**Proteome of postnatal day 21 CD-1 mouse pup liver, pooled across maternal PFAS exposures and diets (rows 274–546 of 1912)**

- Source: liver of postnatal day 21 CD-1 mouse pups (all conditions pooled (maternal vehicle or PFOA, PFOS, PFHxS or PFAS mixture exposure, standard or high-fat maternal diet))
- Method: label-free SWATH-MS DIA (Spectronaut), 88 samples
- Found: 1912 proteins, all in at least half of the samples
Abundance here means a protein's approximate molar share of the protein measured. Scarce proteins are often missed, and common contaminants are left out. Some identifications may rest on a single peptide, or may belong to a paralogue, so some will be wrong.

Acidic leucine-rich nuclear phosphoprotein 32 family member A (Anp32a): 680 ppm; Small ribosomal subunit protein uS19 (Rps15): 680 ppm, detected in 87 of 88; Thiol S-methyltransferase TMT1B (Tmt1b): 680 ppm; Vigilin (Hdlbp): 670 ppm; Protein disulfide-isomerase A4 (Pdia4): 670 ppm; Heterogeneous nuclear ribonucleoprotein U (Hnrnpu): 670 ppm; Phenazine biosynthesis-like domain-containing protein 2 (Pbld2): 660 ppm; Succinate dehydrogenase [ubiquinone] flavoprotein subunit, mitochondrial (Sdha): 660 ppm; Solute carrier family 25 member 3 (Slc25a3): 660 ppm; Probable imidazolonepropionase (Amdhd1): 660 ppm; Profilin-1 (Pfn1): 660 ppm; Mitochondrial carnitine/acylcarnitine carrier protein (Slc25a20): 660 ppm; UTP--glucose-1-phosphate uridylyltransferase (Ugp2): 650 ppm.
2-aminomuconic semialdehyde dehydrogenase (Aldh8a1): 650 ppm; Large ribosomal subunit protein eL8 (Rpl7a): 650 ppm; 3-alpha-hydroxysteroid dehydrogenase type 1 (Akr1c14): 650 ppm; Dephospho-CoA kinase domain-containing protein (Dcakd): 640 ppm; Galactokinase (Galk1): 640 ppm; Triokinase/FMN cyclase (Tkfc): 640 ppm; ATP synthase F(0) complex subunit e, mitochondrial (Atp5me): 630 ppm; Cytochrome b-c1 complex subunit 6, mitochondrial (Uqcrh): 630 ppm; Large ribosomal subunit protein uL5 (Rpl11): 630 ppm; Serine hydroxymethyltransferase, cytosolic (Shmt1): 630 ppm; Bifunctional epoxide hydrolase 2 (Ephx2): 630 ppm; Small ribosomal subunit protein eS19 (Rps19): 620 ppm; Ferritin light chain 1 (Ftl1): 620 ppm.
Cytochrome P450 4A14 (Cyp4a14): 620 ppm; Phosphoglycerate mutase 1 (Pgam1): 620 ppm; Enoyl-CoA delta isomerase 3, peroxisomal (Eci3): 620 ppm; Prosaposin (Psap): 620 ppm; Basigin (Bsg): 620 ppm; Small ribosomal subunit protein eS12 (Rps12): 620 ppm; Cysteine sulfinic acid decarboxylase (Csad): 620 ppm; Small ribosomal subunit protein eS17 (Rps17): 610 ppm; 3-ketoacyl-CoA thiolase A, peroxisomal (Acaa1a): 610 ppm; Serine hydrolase BPHL (Bphl): 610 ppm; UDP-glucuronosyltransferase 1A9 (Ugt1a9): 610 ppm; Small ribosomal subunit protein uS8 (Rps15a): 600 ppm; Fatty acid synthase (Fasn): 600 ppm.
Amine oxidase [flavin-containing] B (Maob): 600 ppm; Dihydrolipoyllysine-residue acetyltransferase component of pyruvate dehydrogenase complex, mitochondrial (Dlat): 600 ppm; Dihydropyrimidinase (Dpys): 600 ppm; GTP:AMP phosphotransferase AK3, mitochondrial (Ak3): 590 ppm; Aldehyde dehydrogenase, cytosolic 1 (Aldh1a7): 590 ppm; Cytochrome c oxidase subunit 4 isoform 1, mitochondrial (Cox4i1): 590 ppm; Elongation factor 1-gamma (Eef1g): 580 ppm; 11-beta-hydroxysteroid dehydrogenase 1 (Hsd11b1): 580 ppm; Transitional endoplasmic reticulum ATPase (Vcp): 580 ppm; Purine nucleoside phosphorylase (Pnp): 580 ppm; Large ribosomal subunit protein eL28 (Rpl28): 580 ppm; Inorganic pyrophosphatase (Ppa1): 580 ppm; Acyl-CoA dehydrogenase family member 11 (Acad11): 570 ppm.
Flavin-containing monooxygenase 1 (Fmo1): 570 ppm; T-complex protein 1 subunit gamma (Cct3): 570 ppm; Sarcosine dehydrogenase, mitochondrial (Sardh): 570 ppm; Guanidino acid hydrolase, mitochondrial (Agmat): 570 ppm; NADH-ubiquinone oxidoreductase 75 kDa subunit, mitochondrial (Ndufs1): 570 ppm; Large ribosomal subunit protein uL11 (Rpl12): 560 ppm; T-complex protein 1 subunit beta (Cct2): 560 ppm; Histone H1.0 (H1-0): 560 ppm; 14-3-3 protein zeta/delta (Ywhaz): 560 ppm; Aminomethyltransferase, mitochondrial (Amt): 560 ppm; Aspartate--tRNA ligase, cytoplasmic (Dars1): 560 ppm; Dolichyl-diphosphooligosaccharide--protein glycosyltransferase subunit 2 (Rpn2): 550 ppm; Large ribosomal subunit protein uL1 (Rpl10a): 550 ppm.
Quinone oxidoreductase (Cryz): 550 ppm; T-complex protein 1 subunit delta (Cct4): 550 ppm; Sepiapterin reductase (Spr): 550 ppm; Proteasome subunit alpha type-7 (Psma7): 550 ppm; Carnitine O-palmitoyltransferase 2, mitochondrial (Cpt2): 550 ppm; Glutathione S-transferase kappa 1 (Gstk1): 540 ppm; Medium-chain acyl-CoA ligase ACSF2, mitochondrial (Acsf2): 540 ppm; Enoyl-CoA hydratase domain-containing protein 2, mitochondrial (Echdc2): 540 ppm; Large ribosomal subunit protein eL30 (Rpl30): 540 ppm; Lactoylglutathione lyase (Glo1): 530 ppm; Aconitate hydratase, mitochondrial (Aco2): 530 ppm; Low molecular weight phosphotyrosine protein phosphatase (Acp1): 530 ppm; Propionyl-CoA carboxylase alpha chain, mitochondrial (Pcca): 520 ppm.
Thioredoxin-dependent peroxide reductase, mitochondrial (Prdx3): 520 ppm; Cytochrome P450 2F2 (Cyp2f2): 520 ppm; Glutamine amidotransferase-like class 1 domain-containing protein 3, mitochondrial (Gatd3): 520 ppm; Kynurenine--oxoglutarate transaminase 3 (Kyat3): 520 ppm; GTP-binding nuclear protein Ran (Ran): 520 ppm; Dolichyl-diphosphooligosaccharide--protein glycosyltransferase subunit STT3A (Stt3a): 520 ppm; UDP-glucuronosyltransferase (Ugt2b36): 520 ppm; Non-selective voltage-gated ion channel VDAC1 (Vdac1): 520 ppm; T-complex protein 1 subunit zeta (Cct6a): 510 ppm; Splicing factor, proline- and glutamine-rich (Sfpq): 510 ppm; Cytochrome c oxidase subunit 6B1 (Cox6b1): 510 ppm; Endoribonuclease LACTB2 (Lactb2): 510 ppm; Nucleolin (Ncl): 510 ppm.
Large ribosomal subunit protein uL18 (Rpl5): 510 ppm; Small ribosomal subunit protein eS21 (Rps21): 510 ppm; Cytochrome b-c1 complex subunit 2, mitochondrial (Uqcrc2): 510 ppm; SEC14-like protein 2 (Sec14l2): 500 ppm; Protein NipSnap homolog 1 (Nipsnap1): 500 ppm; Aldo-keto reductase family 1 member A1 (Akr1a1): 500 ppm; Tetratricopeptide repeat protein 36 (Ttc36): 500 ppm; Pregnancy zone protein (Pzp): 500 ppm; Fatty acid-binding protein, intestinal (Fabp2): 500 ppm; Cytochrome c1, heme protein, mitochondrial (Cyc1): 500 ppm; Carnitine O-palmitoyltransferase 1, liver isoform (Cpt1a): 500 ppm; Acyl-coenzyme A thioesterase 2, mitochondrial (Acot2): 500 ppm; Glutathione S-transferase P 1 (Gstp1): 490 ppm.
Ubiquitin-conjugating enzyme E2 N (Ube2n): 490 ppm; Retinol-binding protein 1 (Rbp1): 490 ppm; Glycerol-3-phosphate dehydrogenase, mitochondrial (Gpd2): 490 ppm; Alpha-methylacyl-CoA racemase (Amacr): 490 ppm; N-acyl-aromatic-L-amino acid amidohydrolase (carboxylate-forming) (Acy3): 490 ppm; Heterogeneous nuclear ribonucleoprotein K (Hnrnpk): 490 ppm; Large ribosomal subunit protein uL4 (Rpl4): 480 ppm; UMP-CMP kinase (Cmpk1): 480 ppm; NADP-dependent malic enzyme (Me1): 480 ppm; Alpha-actinin-4 (Actn4): 480 ppm; ATP synthase F(0) complex subunit g, mitochondrial (Atp5mg): 480 ppm; Small ribosomal subunit protein eS27-like (Rps27l): 480 ppm; Glycine N-methyltransferase (Gnmt): 480 ppm.
Cathepsin B (Ctsb): 470 ppm; Myosin-9 (Myh9): 470 ppm; Pyrethroid hydrolase Ces2e (Ces2e): 470 ppm; Alanine--glyoxylate aminotransferase (Agxt): 470 ppm; Proteasome subunit beta type-1 (Psmb1): 470 ppm; 14-3-3 protein epsilon (Ywhae): 470 ppm; Glutamate--cysteine ligase catalytic subunit (Gclc): 470 ppm; NADH dehydrogenase [ubiquinone] iron-sulfur protein 2, mitochondrial (Ndufs2): 470 ppm; Histone H2A.Z (H2az1/H2az2): 470 ppm; Dolichyl-diphosphooligosaccharide--protein glycosyltransferase 48 kDa subunit (Ddost): 460 ppm; Cytosol aminopeptidase (Lap3): 460 ppm; Peroxisomal carnitine O-octanoyltransferase (Crot): 460 ppm; UDP-glucuronosyltransferase 1A1 (Ugt1a1): 460 ppm.
Large ribosomal subunit protein uL6 (Rpl9): 460 ppm; Hepatoma-derived growth factor (Hdgf): 460 ppm; Small ribosomal subunit protein eS28 (Rps28): 450 ppm; Mitochondrial glutamate carrier 1 (Slc25a22): 450 ppm; Adrenodoxin, mitochondrial (Fdx1): 450 ppm; Formimidoyltransferase-cyclodeaminase (Ftcd): 450 ppm; Protein disulfide-isomerase A6 (Pdia6): 450 ppm; Small ribosomal subunit protein eS8 (Rps8): 450 ppm; Long-chain fatty acid transport protein 2 (Slc27a2): 450 ppm; Stress-induced-phosphoprotein 1 (Stip1): 450 ppm; Large ribosomal subunit protein eL34 (Rpl34): 450 ppm; ATP-citrate synthase (Acly): 450 ppm; Alanine--glyoxylate aminotransferase 2, mitochondrial (Agxt2): 440 ppm.
Dehydrogenase/reductase SDR family member 1 (Dhrs1): 440 ppm; Mitochondrial pyruvate carrier 1 (Mpc1): 440 ppm; Catechol O-methyltransferase (Comt): 440 ppm; Transaldolase (Taldo1): 440 ppm; Glutathione S-transferase theta-1 (Gstt1): 440 ppm; S-formylglutathione hydrolase (Esd): 440 ppm; Rab GDP dissociation inhibitor beta (Gdi2): 430 ppm; Glycine N-acyltransferase-like protein (Gm4952): 430 ppm, detected in 87 of 88; Galectin-9 (Lgals9): 430 ppm; Interferon-induced 35 kDa protein homolog (Ifi35): 430 ppm; NADH dehydrogenase [ubiquinone] 1 alpha subcomplex subunit 13 (Ndufa13): 430 ppm; Translocon-associated protein subunit alpha (Ssr1): 430 ppm; ATP synthase F(1) complex subunit gamma, mitochondrial (Atp5f1c): 430 ppm.
T-complex protein 1 subunit theta (Cct8): 430 ppm; Selenide, water dikinase 2 (Sephs2): 430 ppm; MICOS complex subunit Mic60 (Immt): 430 ppm; SERPINE1 mRNA-binding protein 1 (Serbp1): 430 ppm; 3-hydroxyisobutyrate dehydrogenase, mitochondrial (Hibadh): 420 ppm; Phosphoglycerate mutase 2 (Pgam2): 420 ppm; Delta(3,5)-Delta(2,4)-dienoyl-CoA isomerase, mitochondrial (Ech1): 420 ppm; Urocanate hydratase (Uroc1): 420 ppm; ATP-dependent RNA helicase DDX3X (Ddx3x): 420 ppm; Ras-related protein Rab-7a (Rab7a): 420 ppm; Aldo-keto reductase a (Akr1c12): 410 ppm; Early endosome antigen 1 (Eea1): 410 ppm; Heat shock protein HSP 90-alpha (Hsp90aa1): 410 ppm.
Mitochondrial ornithine transporter 1 (Slc25a15): 410 ppm; Glutathione S-transferase A4 (Gsta4): 410 ppm; T-complex protein 1 subunit alpha (Tcp1): 400 ppm; Asialoglycoprotein receptor 1 (Asgr1): 400 ppm; Ketohexokinase (Khk): 400 ppm; T-complex protein 1 subunit eta (Cct7): 400 ppm; Carbonic anhydrase 2 (Ca2): 400 ppm; Tetratricopeptide repeat protein 38 (Ttc38): 400 ppm; Destrin (Dstn): 390 ppm; Cytochrome P450 2C40 (Cyp2c40): 390 ppm; Estradiol 17-beta-dehydrogenase 2 (Hsd17b2): 390 ppm; Large ribosomal subunit protein uL14 (Rpl23): 390 ppm; GrpE protein homolog 1, mitochondrial (Grpel1): 390 ppm.
Acyl-coenzyme A synthetase ACSM1, mitochondrial (Acsm1): 390 ppm; 2-hydroxyacyl-CoA lyase 1 (Hacl1): 390 ppm; Heterogeneous nuclear ribonucleoprotein H (Hnrnph1): 390 ppm; Ester hydrolase C11orf54 homolog (Q91V76): 380 ppm; Cytochrome P450 2D26 (Cyp2d26): 380 ppm; Phenazine biosynthesis-like domain-containing protein 1 (Pbld1): 380 ppm; 2-oxoisovalerate dehydrogenase subunit alpha, mitochondrial (Bckdha): 380 ppm; Small ribosomal subunit protein uS17 (Rps11): 380 ppm; Heterogeneous nuclear ribonucleoprotein A3 (Hnrnpa3): 380 ppm; Gamma-butyrobetaine dioxygenase (Bbox1): 380 ppm; Peroxisomal acyl-coenzyme A oxidase 2 (Acox2): 380 ppm; Glutathione synthetase (Gss): 380 ppm; Neutral alpha-glucosidase AB (Ganab): 380 ppm.
2-Hydroxyacid oxidase 2 (Hao2): 380 ppm; Pyruvate dehydrogenase E1 component subunit beta, mitochondrial (Pdhb): 370 ppm; Ras-related protein Rab-11B (Rab11b): 370 ppm; Lysosome-associated membrane glycoprotein 2 (Lamp2): 370 ppm; Hepatic sodium/bile acid cotransporter (Slc10a1): 370 ppm; Tropomyosin 3, related sequence 7 (Tpm3-rs7): 370 ppm; Large ribosomal subunit protein eL22 (Rpl22): 370 ppm; 2-oxoisovalerate dehydrogenase subunit beta, mitochondrial (Bckdhb): 370 ppm; Tropomyosin alpha-1 chain (Tpm1): 370 ppm; High mobility group protein B1 (Hmgb1): 370 ppm; Hsc70-interacting protein (St13): 370 ppm; Fibrinogen gamma chain (Fgg): 370 ppm; Propionyl-CoA carboxylase beta chain, mitochondrial (Pccb): 360 ppm.
Dolichyl-diphosphooligosaccharide--protein glycosyltransferase subunit DAD1 (Dad1): 360 ppm; Annexin A5 (Anxa5): 360 ppm; Delta-aminolevulinic acid dehydratase (Alad): 360 ppm; Peroxisomal coenzyme A diphosphatase NUDT7 (Nudt7): 360 ppm; Aldehyde dehydrogenase family 3 member A2 (Aldh3a2): 360 ppm; Clathrin light chain A (Clta): 360 ppm; Complement C3 (C3): 360 ppm; Glucose-6-phosphate isomerase (Gpi): 360 ppm; Aspartate dehydrogenase domain-containing protein (Aspdh): 360 ppm; Protein ERGIC-53 (Lman1): 360 ppm; 14-3-3 protein gamma (Ywhag): 360 ppm; Ethanolamine-phosphate cytidylyltransferase (Pcyt2): 360 ppm; CDGSH iron-sulfur domain-containing protein 1 (Cisd1): 360 ppm.
LIM and SH3 domain protein 1 (Lasp1): 360 ppm; Poly(rC)-binding protein 1 (Pcbp1): 350 ppm; Glycerol kinase (Gk): 350 ppm; Ras-related protein Rap-1b (Rap1b): 350 ppm; Vitamin D-binding protein (Gc): 350 ppm; Small ribosomal subunit protein uS7 (Rps5): 350 ppm; Mitochondrial dicarboxylate carrier (Slc25a10): 350 ppm; Proteasome subunit alpha type-1 (Psma1): 350 ppm; Collagen alpha-2(VI) chain (Col6a2): 350 ppm; Protein-glutamine gamma-glutamyltransferase 2 (Tgm2): 350 ppm; Haptoglobin (Hp): 350 ppm; Peroxiredoxin-like 2A (Prxl2a): 350 ppm; Peptidyl-prolyl cis-trans isomerase FKBP4 (Fkbp4): 340 ppm.
Protein transport protein Sec61 subunit beta (Sec61b): 340 ppm; Small nuclear ribonucleoprotein Sm D2 (Snrpd2): 340 ppm; Alpha-aminoadipic semialdehyde dehydrogenase (Aldh7a1): 340 ppm; Leucine-rich repeat-containing protein 59 (Lrrc59): 340 ppm; Lon protease homolog, mitochondrial (Lonp1): 340 ppm; Probable ATP-dependent RNA helicase DDX5 (Ddx5): 340 ppm; ATP synthase F(0) complex subunit 8 (Mtatp8): 340 ppm; Cytochrome P450 2C54 (Cyp2c54): 330 ppm; 4-aminobutyrate aminotransferase, mitochondrial (Abat): 330 ppm; Adenylosuccinate lyase (Adsl): 330 ppm, detected in 86 of 88; Large ribosomal subunit protein eL24 (Rpl24): 330 ppm; 17-beta-hydroxysteroid dehydrogenase 13 (Hsd17b13): 330 ppm, detected in 87 of 88; Carboxylesterase 1C (Ces1c): 330 ppm.
Methyltransferase-like 26 (Mettl26): 330 ppm; Bifunctional 3'-phosphoadenosine 5'-phosphosulfate synthase 2 (Papss2): 330 ppm; Glyoxalase domain-containing protein 4 (Glod4): 330 ppm; Proliferation-associated protein 2G4 (Pa2g4): 330 ppm; Na(+)/H(+) exchange regulatory cofactor NHE-RF1 (Nherf1): 330 ppm; 26S proteasome non-ATPase regulatory subunit 14 (Psmd14): 330 ppm; 26S proteasome regulatory subunit 7 (Psmc2): 330 ppm; Acyl-protein thioesterase 1 (Lypla1): 330 ppm; Phytanoyl-CoA dioxygenase, peroxisomal (Phyh): 320 ppm; Ras-related C3 botulinum toxin substrate 3 (Rac3/Rac1): 320 ppm; Liver carboxylesterase 1 (Ces1): 320 ppm; Peptidyl-prolyl cis-trans isomerase D (Ppid): 320 ppm; Proteasome activator complex subunit 1 (Psme1): 320 ppm.
Peroxiredoxin-2 (Prdx2): 320 ppm; Histone H1.2 (H1-2): 320 ppm; Glutathione S-transferase A2 (Gsta2): 320 ppm; Cytochrome P450 CYP2D22 (Cyp2d22): 320 ppm; Proteasome subunit beta type-6 (Psmb6): 320 ppm; Peroxisomal sarcosine oxidase (Pipox): 320 ppm; Fibrinogen beta chain (Fgb): 320 ppm; Pro-cathepsin H (Ctsh): 320 ppm; Glutaryl-CoA dehydrogenase, mitochondrial (Gcdh): 320 ppm; Ras-related protein Rab-14 (Rab14): 320 ppm; Murinoglobulin-1 (Mug1): 320 ppm; Proteasome subunit alpha type-4 (Psma4): 320 ppm; Ribonuclease inhibitor (Rnh1): 320 ppm.